Title: PA14_12730 (Possible isochorismatase family protein), Pseudomonas aeruginosa [A0A0H2ZFD8]

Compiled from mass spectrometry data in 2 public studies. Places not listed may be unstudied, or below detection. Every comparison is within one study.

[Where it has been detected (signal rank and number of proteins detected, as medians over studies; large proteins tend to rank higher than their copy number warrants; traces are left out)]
pellicle biofilm [rank 1000 of 1800 (1 study)]

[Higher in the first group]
nutrient-replete growth vs 48 h nitrogen starvation, in Pseudomonas aeruginosa UCBPP-PA14 cells in MOPS minimal medium: 3.4-fold (n=4)

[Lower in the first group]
24 h carbon starvation (after nitrogen starvation) vs 48 h nitrogen starvation, in Pseudomonas aeruginosa UCBPP-PA14 cells in MOPS minimal medium: 5-fold (n=4)